## XP_020928360.1 (GTP-binding nuclear protein Ran) in Sus scrofa

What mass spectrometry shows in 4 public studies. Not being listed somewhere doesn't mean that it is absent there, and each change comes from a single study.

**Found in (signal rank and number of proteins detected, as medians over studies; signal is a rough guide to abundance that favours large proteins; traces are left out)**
* muscle satellite cells; #75 of 2700 (1 study)
* skeletal muscle (thigh); #270 of 1700 (1 study)
* skeletal muscle; #310 of 1800 (2 studies, 310 to 320)
* skeletal muscle (upper arm); #300 of 1600 (1 study)
* maxillary alveolar bone; #180 of 430 (1 study)
* heart; #320 of 1300 (2 studies, 210 to 440)
* triceps brachii muscle; #280 of 950 (1 study)
* biceps femoris muscle; #310 of 910 (1 study)
* mandibular alveolar bone; #210 of 400 (1 study)